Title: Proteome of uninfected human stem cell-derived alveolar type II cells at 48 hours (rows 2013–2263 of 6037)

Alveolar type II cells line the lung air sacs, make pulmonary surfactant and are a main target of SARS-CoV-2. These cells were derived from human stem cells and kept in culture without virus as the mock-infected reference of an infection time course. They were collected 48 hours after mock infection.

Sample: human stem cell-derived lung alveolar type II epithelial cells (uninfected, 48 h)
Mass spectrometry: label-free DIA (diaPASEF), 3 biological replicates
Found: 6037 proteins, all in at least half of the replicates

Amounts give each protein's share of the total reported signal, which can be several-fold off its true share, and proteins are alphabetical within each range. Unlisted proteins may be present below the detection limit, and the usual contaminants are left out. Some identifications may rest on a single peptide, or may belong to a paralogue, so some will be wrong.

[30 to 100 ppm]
Symbol,Accession,Description,Matched species
ABRAXAS2,Q15018,BRISC complex subunit Abraxas 2,Homo sapiens
ACBD3,Q9H3P7,Golgi resident protein GCP60,Homo sapiens
ACY1,Q03154,Aminoacylase-1,Homo sapiens
ADD1,P35611,Alpha-adducin,Homo sapiens
ADGRF5,Q8IZF2,Adhesion G protein-coupled receptor F5,Homo sapiens
ADI1,Q9BV57,Acireductone dioxygenase,Homo sapiens
ALG2,Q9H553,"Alpha-1,3/1,6-mannosyltransferase ALG2",Homo sapiens
ANOS1,P23352,Anosmin-1,Homo sapiens
ARHGEF1,Q92888,Rho guanine nucleotide exchange factor 1,Homo sapiens
ARHGEF2,Q92974,Rho guanine nucleotide exchange factor 2,Homo sapiens
ARMCX3,Q9UH62,Armadillo repeat-containing X-linked protein 3,Homo sapiens
ARPC1A,Q92747,Actin-related protein 2/3 complex subunit 1A,Homo sapiens
ATOX1,O00244,Copper transport protein ATOX1,Homo sapiens
ATP5F1C,P36542,"ATP synthase F(1) complex subunit gamma, mitochondrial",Homo sapiens
B4GALT1,P15291,"Beta-1,4-galactosyltransferase 1",Homo sapiens
BAG2,O95816,BAG family molecular chaperone regulator 2,Homo sapiens
BAZ1B,Q9UIG0,Tyrosine-protein kinase BAZ1B,Homo sapiens
BNIP1,Q12981,Vesicle transport protein SEC20,Homo sapiens
BTF3L4,Q96K17,Transcription factor BTF3 homolog 4,Homo sapiens
C1GALT1,Q9NS00,Glycoprotein-N-acetylgalactosamine 3-beta-galactosyltransferase 1,Homo sapiens
CARS1,P49589,"Cysteine--tRNA ligase, cytoplasmic",Homo sapiens
CCDC124,Q96CT7,Coiled-coil domain-containing protein 124,Homo sapiens
CCDC51,Q96ER9,Mitochondrial potassium channel,Homo sapiens
CD320,Q9NPF0,CD320 antigen,Homo sapiens
CDC42SE1,Q9NRR8,CDC42 small effector protein 1,Homo sapiens
CHERP,Q8IWX8,Calcium homeostasis endoplasmic reticulum protein,Homo sapiens
CHMP2B,Q9UQN3,Charged multivesicular body protein 2b,Homo sapiens
CHTOP,Q9Y3Y2,Chromatin target of PRMT1 protein,Homo sapiens
CKMT1A,P12532,"Creatine kinase U-type, mitochondrial",Homo sapiens
CLN5,O75503,Bis(monoacylglycero)phosphate synthase CLN5,Homo sapiens
CLNS1A,P54105,Methylosome subunit pICln,Homo sapiens
CLPB,Q9H078,Mitochondrial disaggregase,Homo sapiens
CNN3,Q15417,Calponin-3,Homo sapiens
COL4A4,P53420,Collagen alpha-4(IV) chain,Homo sapiens
COPS3,Q9UNS2,COP9 signalosome complex subunit 3,Homo sapiens
COPS5,Q92905,COP9 signalosome complex subunit 5,Homo sapiens
COQ8B,Q96D53,"Atypical kinase COQ8B, mitochondrial",Homo sapiens
COX7B,P24311,"Cytochrome c oxidase subunit 7B, mitochondrial",Homo sapiens
CRAT,P43155,Carnitine O-acetyltransferase,Homo sapiens
CTR9,Q6PD62,RNA polymerase-associated protein CTR9 homolog,Homo sapiens
DAG1,Q14118,Dystroglycan 1,Homo sapiens
DAGLB,Q8NCG7,Diacylglycerol lipase-beta,Homo sapiens
DARS1,P14868,"Aspartate--tRNA ligase, cytoplasmic",Homo sapiens
DCTN4,Q9UJW0,Dynactin subunit 4,Homo sapiens
DES,P17661,Desmin,Homo sapiens
DFFA,O00273,DNA fragmentation factor subunit alpha,Homo sapiens
DNAH8,Q96JB1,Dynein axonemal heavy chain 8,Homo sapiens
DNM1L,O00429,Dynamin-1-like protein,Homo sapiens
DR1,Q01658,Protein Dr1,Homo sapiens
DYNC1LI1,Q9Y6G9,Cytoplasmic dynein 1 light intermediate chain 1,Homo sapiens
EARS2,Q5JPH6,"Nondiscriminating glutamyl-tRNA synthetase EARS2, mitochondrial",Homo sapiens
ECE1,P42892,Endothelin-converting enzyme 1,Homo sapiens
EEF1E1,O43324,Eukaryotic translation elongation factor 1 epsilon-1,Homo sapiens
EFEMP1,Q12805,EGF-containing fibulin-like extracellular matrix protein 1,Homo sapiens
ELAPOR1,Q6UXG2,Endosome/lysosome-associated apoptosis and autophagy regulator 1,Homo sapiens
ELMOD2,Q8IZ81,ELMO domain-containing protein 2,Homo sapiens
ELOC,Q15369,Elongin-C,Homo sapiens
EMC6,Q9BV81,ER membrane protein complex subunit 6,Homo sapiens
EMC8,O43402,ER membrane protein complex subunit 8,Homo sapiens
ENAH,Q8N8S7,Protein enabled homolog,Homo sapiens
EPDR1,Q9UM22,Mammalian ependymin-related protein 1,Homo sapiens
ERAP1,Q9NZ08,Endoplasmic reticulum aminopeptidase 1,Homo sapiens
ERCC3,P19447,General transcription and DNA repair factor IIH helicase/translocase subunit XPB,Homo sapiens
ERGIC1,Q969X5,Endoplasmic reticulum-Golgi intermediate compartment protein 1,Homo sapiens
ERLIN1,O75477,Erlin-1,Homo sapiens
EVA1A,Q9H8M9,Protein eva-1 homolog A,Homo sapiens
FAM177A1,Q8N128,Protein FAM177A1,Homo sapiens
FBLIM1,Q8WUP2,Filamin-binding LIM protein 1,Homo sapiens
FBP1,P09467,"Fructose-1,6-bisphosphatase 1",Homo sapiens
FERMT2,Q96AC1,Fermitin family homolog 2,Homo sapiens
FLII,Q13045,Protein flightless-1 homolog,Homo sapiens
FN3K,Q9H479,Fructosamine-3-kinase,Homo sapiens
FNDC3B,Q53EP0,Fibronectin type III domain-containing protein 3B,Homo sapiens
FXR1,P51114,RNA-binding protein FXR1,Homo sapiens
GAK,O14976,Cyclin-G-associated kinase,Homo sapiens
GATD1,Q8NB37,Glutamine amidotransferase-like class 1 domain-containing protein 1,Homo sapiens
GBE1,Q04446,"1,4-alpha-glucan-branching enzyme",Homo sapiens
GDF15,Q99988,Growth/differentiation factor 15,Homo sapiens
GGCX,P38435,Vitamin K-dependent gamma-carboxylase,Homo sapiens
GIT1,Q9Y2X7,ARF GTPase-activating protein GIT1,Homo sapiens
GLIPR2,Q9H4G4,Golgi-associated plant pathogenesis-related protein 1,Homo sapiens
GLMP,Q8WWB7,Glycosylated lysosomal membrane protein,Homo sapiens
GOLPH3L,Q9H4A5,Golgi phosphoprotein 3-like,Homo sapiens
GPC1,P35052,Glypican-1,Homo sapiens
GPC6,Q9Y625,Glypican-6,Homo sapiens
GPD1L,Q8N335,Glycerol-3-phosphate dehydrogenase 1-like protein,Homo sapiens
GPKOW,Q92917,G-patch domain and KOW motifs-containing protein,Homo sapiens
GPT2,Q8TD30,Alanine aminotransferase 2,Homo sapiens
GSK3B,P49841,Glycogen synthase kinase-3 beta,Homo sapiens
GSTT1,P30711,Glutathione S-transferase theta-1,Homo sapiens
GUSB,P08236,Beta-glucuronidase,Homo sapiens
HEATR1,Q9H583,HEAT repeat-containing protein 1,Homo sapiens
HNMT,P50135,Histamine N-methyltransferase,Homo sapiens
HUWE1,Q7Z6Z7,E3 ubiquitin-protein ligase HUWE1,Homo sapiens
IAH1,Q2TAA2,Isoamyl acetate-hydrolyzing esterase 1 homolog,Homo sapiens
IDUA,P35475,Alpha-L-iduronidase,Homo sapiens
IFIT1,P09914,Antiviral innate immune response effector IFIT1,Homo sapiens
ISCA2,Q86U28,"Iron-sulfur cluster assembly 2 homolog, mitochondrial",Homo sapiens
ISCU,Q9H1K1,Iron-sulfur cluster assembly enzyme ISCU,Homo sapiens
ITGA2,P17301,Integrin alpha-2,Homo sapiens
ITPR1,Q14643,"Inositol 1,4,5-trisphosphate-gated calcium channel ITPR1",Homo sapiens
ITPRID2,P28290,Protein ITPRID2,Homo sapiens
KLC4,Q9NSK0,Kinesin light chain 4,Homo sapiens
KPNA6,O60684,Importin subunit alpha-7,Homo sapiens
KYAT3,Q6YP21,Kynurenine--oxoglutarate transaminase 3,Homo sapiens
LAPTM4A,Q15012,Lysosomal-associated transmembrane protein 4A,Homo sapiens
LARP1,Q6PKG0,La-related protein 1,Homo sapiens
LBH,Q53QV2,Protein LBH,Homo sapiens
LIN7C,Q9NUP9,Protein lin-7 homolog C,Homo sapiens
MACROH2A2,Q9P0M6,Core histone macro-H2A.2,Homo sapiens
MAD1L1,Q9Y6D9,Mitotic spindle assembly checkpoint protein MAD1,Homo sapiens
MARS2,Q96GW9,"Methionine--tRNA ligase, mitochondrial",Homo sapiens
MPDZ,O75970,Multiple PDZ domain protein,Homo sapiens
MPI,P34949,Mannose-6-phosphate isomerase,Homo sapiens
MPZL1,O95297,Myelin protein zero-like protein 1,Homo sapiens
MRPL24,Q96A35,Large ribosomal subunit protein uL24m,Homo sapiens
MRPL34,Q9BQ48,Large ribosomal subunit protein bL34m,Homo sapiens
MRPL45,Q9BRJ2,Large ribosomal subunit protein mL45,Homo sapiens
MRPL46,Q9H2W6,Large ribosomal subunit protein mL46,Homo sapiens
MRPL9,Q9BYD2,Large ribosomal subunit protein bL9m,Homo sapiens
MRPS15,P82914,Small ribosomal subunit protein uS15m,Homo sapiens
MRRF,Q96E11,"Ribosome-recycling factor, mitochondrial",Homo sapiens
MTX2,O75431,Metaxin-2,Homo sapiens
NAE1,Q13564,NEDD8-activating enzyme E1 regulatory subunit,Homo sapiens
NCBP1,Q09161,Nuclear cap-binding protein subunit 1,Homo sapiens
NDUFA6,P56556,NADH dehydrogenase [ubiquinone] 1 alpha subcomplex subunit 6,Homo sapiens
NECAP1,Q8NC96,Adaptin ear-binding coat-associated protein 1,Homo sapiens
NECAP2,Q9NVZ3,Adaptin ear-binding coat-associated protein 2,Homo sapiens
NECTIN4,Q96NY8,Nectin-4,Homo sapiens
NEU2,Q9Y3R4,Sialidase-2,Homo sapiens
NHERF2,Q15599,Na(+)/H(+) exchange regulatory cofactor NHE-RF2,Homo sapiens
NME4,O00746,"Nucleoside diphosphate kinase, mitochondrial",Homo sapiens
NMI,Q13287,N-myc-interactor,Homo sapiens
NOL9,Q5SY16,Polynucleotide 5'-hydroxyl-kinase NOL9,Homo sapiens
NT5DC1,Q5TFE4,5'-nucleotidase domain-containing protein 1,Homo sapiens
NUP107,P57740,Nuclear pore complex protein Nup107,Homo sapiens
NUP133,Q8WUM0,Nuclear pore complex protein Nup133,Homo sapiens
NUP155,O75694,Nuclear pore complex protein Nup155,Homo sapiens
NUP214,P35658,Nuclear pore complex protein Nup214,Homo sapiens
NUP62,P37198,Nuclear pore glycoprotein p62,Homo sapiens
PARS2,Q7L3T8,"Probable proline--tRNA ligase, mitochondrial",Homo sapiens
PCYT1A,P49585,Choline-phosphate cytidylyltransferase A,Homo sapiens
PDCD6,O75340,Programmed cell death protein 6,Homo sapiens
PDE4D,Q08499,"3',5'-cyclic-AMP phosphodiesterase 4D",Homo sapiens
PDIA5,Q14554,Protein disulfide-isomerase A5,Homo sapiens
PEPD,P12955,Xaa-Pro dipeptidase,Homo sapiens
PET117,Q6UWS5,"Protein PET117 homolog, mitochondrial",Homo sapiens
PIN1,Q13526,Peptidyl-prolyl cis-trans isomerase NIMA-interacting 1,Homo sapiens
PITPNM2,Q9BZ72,Membrane-associated phosphatidylinositol transfer protein 2,Homo sapiens
PLSCR3,Q9NRY6,Phospholipid scramblase 3,Homo sapiens
PLXNA1,Q9UIW2,Plexin-A1,Homo sapiens
POFUT1,Q9H488,GDP-fucose protein O-fucosyltransferase 1,Homo sapiens
POGLUT1,Q8NBL1,Protein O-glucosyltransferase 1,Homo sapiens
POLDIP3,Q9BY77,Polymerase delta-interacting protein 3,Homo sapiens
POLR1C,O15160,DNA-directed RNA polymerases I and III subunit RPAC1,Homo sapiens
PPFIBP1,Q86W92,Liprin-beta-1,Homo sapiens
PPP1CC,P36873,Serine/threonine-protein phosphatase PP1-gamma catalytic subunit,Homo sapiens
PPP1R11,O60927,E3 ubiquitin-protein ligase PPP1R11,Homo sapiens
PPP1R26,Q5T8A7,Protein phosphatase 1 regulatory subunit 26,Homo sapiens
PPP2R5E,Q16537,Serine/threonine-protein phosphatase 2A 56 kDa regulatory subunit epsilon isoform,Homo sapiens
PPP3CB,P16298,Serine/threonine-protein phosphatase 2B catalytic subunit beta isoform,Homo sapiens
PPP5C,P53041,Serine/threonine-protein phosphatase 5,Homo sapiens
PRP4K,Q13523,Serine/threonine-protein kinase PRP4 homolog,Homo sapiens
PRPF3,O43395,U4/U6 small nuclear ribonucleoprotein Prp3,Homo sapiens
PSAT1,Q9Y617,Phosphoserine aminotransferase,Homo sapiens
PSMA2,P25787,Proteasome subunit alpha type-2,Homo sapiens
PSMD13,Q9UNM6,26S proteasome non-ATPase regulatory subunit 13,Homo sapiens
PSMD2,Q13200,26S proteasome non-ATPase regulatory subunit 2,Homo sapiens
PTK2,Q05397,Focal adhesion kinase 1,Homo sapiens
PTPN6,P29350,Tyrosine-protein phosphatase non-receptor type 6,Homo sapiens
PTPRF,P10586,Receptor-type tyrosine-protein phosphatase F,Homo sapiens
PYM1,Q9BRP8,Partner of Y14 and mago,Homo sapiens
RAB35,Q15286,Ras-related protein Rab-35,Homo sapiens
RAB3GAP1,Q15042,Rab3 GTPase-activating protein catalytic subunit,Homo sapiens
RAB8A,P61006,Ras-related protein Rab-8A,Homo sapiens
RAD23B,P54727,UV excision repair protein RAD23 homolog B,Homo sapiens
RAD50,Q92878,DNA repair protein RAD50,Homo sapiens
RAI14,Q9P0K7,Ankycorbin,Homo sapiens
RARS1,P54136,"Arginine--tRNA ligase, cytoplasmic",Homo sapiens
RASA1,P20936,Ras GTPase-activating protein 1,Homo sapiens
RBM28,Q9NW13,RNA-binding protein 28,Homo sapiens
RBM47,A0AV96,RNA-binding protein 47,Homo sapiens
RDH14,Q9HBH5,Retinol dehydrogenase 14,Homo sapiens
RELA,Q04206,Transcription factor p65,Homo sapiens
RFTN1,Q14699,Raftlin,Homo sapiens
RNF126,Q9BV68,E3 ubiquitin-protein ligase RNF126,Homo sapiens
ROCK1,Q13464,Rho-associated protein kinase 1,Homo sapiens
RPL27,P61353,Large ribosomal subunit protein eL27,Homo sapiens
RPS15,P62841,Small ribosomal subunit protein uS19,Homo sapiens
RPS27,P42677,Small ribosomal subunit protein eS27,Homo sapiens
RPS29,P62273,Small ribosomal subunit protein uS14,Homo sapiens
RPS6KA3,P51812,Ribosomal protein S6 kinase alpha-3,Homo sapiens
RPS9,P46781,Small ribosomal subunit protein uS4,Homo sapiens
RRP1B,Q14684,Ribosomal RNA processing protein 1 homolog B,Homo sapiens
RSF1,Q96T23,Remodeling and spacing factor 1,Homo sapiens
S,P0DTC2,Spike glycoprotein,Severe acute respiratory syndrome coronavirus 2
SBF1,O95248,Myotubularin-related protein 5,Homo sapiens
SDC1,P18827,Syndecan-1,Homo sapiens
SDF2,Q99470,Stromal cell-derived factor 2,Homo sapiens
SDF4,Q9BRK5,45 kDa calcium-binding protein,Homo sapiens
SEC61A1,P61619,Protein transport protein Sec61 subunit alpha isoform 1,Homo sapiens
SELENOI,Q9C0D9,Ethanolaminephosphotransferase 1,Homo sapiens
SENP1,Q9P0U3,Sentrin-specific protease 1,Homo sapiens
SERF2,P84101,Small EDRK-rich factor 2,Homo sapiens
SIRT3,Q9NTG7,"NAD-dependent protein deacetylase sirtuin-3, mitochondrial",Homo sapiens
SLC18B1,Q6NT16,MFS-type transporter SLC18B1,Homo sapiens
SLC25A1,P53007,"Tricarboxylate transport protein, mitochondrial",Homo sapiens
SLC25A22,Q9H936,Mitochondrial glutamate carrier 1,Homo sapiens
SLC39A11,Q8N1S5,Zinc transporter ZIP11,Homo sapiens
SLC44A1,Q8WWI5,Choline transporter-like protein 1,Homo sapiens
SMARCC2,Q8TAQ2,SWI/SNF complex subunit SMARCC2,Homo sapiens
SNRPB/SNRPN,P14678,Small nuclear ribonucleoprotein-associated proteins B and B',Homo sapiens
SNX12,Q9UMY4,Sorting nexin-12,Homo sapiens
SPTLC2,O15270,Serine palmitoyltransferase 2,Homo sapiens
SQLE,Q14534,Squalene monooxygenase,Homo sapiens
STAG2,Q8N3U4,Cohesin subunit SA-2,Homo sapiens
STARD3NL,O95772,STARD3 N-terminal-like protein,Homo sapiens
STIM1,Q13586,Stromal interaction molecule 1,Homo sapiens
STK26,Q9P289,Serine/threonine-protein kinase 26,Homo sapiens
STX6,O43752,Syntaxin-6,Homo sapiens
SWAP70,Q9UH65,Switch-associated protein 70,Homo sapiens
SYNE2,Q8WXH0,Nesprin-2,Homo sapiens
SYNJ2BP,P57105,Synaptojanin-2-binding protein,Homo sapiens
TBC1D9B,Q66K14,TBC1 domain family member 9B,Homo sapiens
TCERG1,O14776,Transcription elongation regulator 1,Homo sapiens
TJP3,O95049,Tight junction protein ZO-3,Homo sapiens
TM9SF2,Q99805,Transmembrane 9 superfamily member 2,Homo sapiens
TMED5,Q9Y3A6,Transmembrane emp24 domain-containing protein 5,Homo sapiens
TMEM123,Q8N131,Porimin,Homo sapiens
TOMM40L,Q969M1,Mitochondrial import receptor subunit TOM40B,Homo sapiens
TPM1,P09493,Tropomyosin alpha-1 chain,Homo sapiens
TTC38,Q5R3I4,Tetratricopeptide repeat protein 38,Homo sapiens
TTMP,Q5BVD1,TPA-induced transmembrane protein,Homo sapiens
UAP1L1,Q3KQV9,UDP-N-acetylhexosamine pyrophosphorylase-like protein 1,Homo sapiens
UBA2,Q9UBT2,SUMO-activating enzyme subunit 2,Homo sapiens
UBL5,Q9BZL1,Ubiquitin-like protein 5,Homo sapiens
UBXN4,Q92575,UBX domain-containing protein 4,Homo sapiens
UFD1,Q92890,Ubiquitin recognition factor in ER-associated degradation protein 1,Homo sapiens
UROD,P06132,Uroporphyrinogen decarboxylase,Homo sapiens
USP14,P54578,Ubiquitin carboxyl-terminal hydrolase 14,Homo sapiens
USP47,Q96K76,Ubiquitin carboxyl-terminal hydrolase 47,Homo sapiens
VAMP3,Q15836,Vesicle-associated membrane protein 3,Homo sapiens
VPS45,Q9NRW7,Vacuolar protein sorting-associated protein 45,Homo sapiens
VWA8,A3KMH1,von Willebrand factor A domain-containing protein 8,Homo sapiens
WARS1,P23381,"Tryptophan--tRNA ligase, cytoplasmic",Homo sapiens
WDR43,Q15061,WD repeat-containing protein 43,Homo sapiens
WDR74,Q6RFH5,WD repeat-containing protein 74,Homo sapiens
YARS2,Q9Y2Z4,"Tyrosine--tRNA ligase, mitochondrial",Homo sapiens
YES1,P07947,Tyrosine-protein kinase Yes,Homo sapiens
ZNF444,Q8N0Y2,Zinc finger protein 444,Homo sapiens
ZRANB2,O95218,Zinc finger Ran-binding domain-containing protein 2,Homo sapiens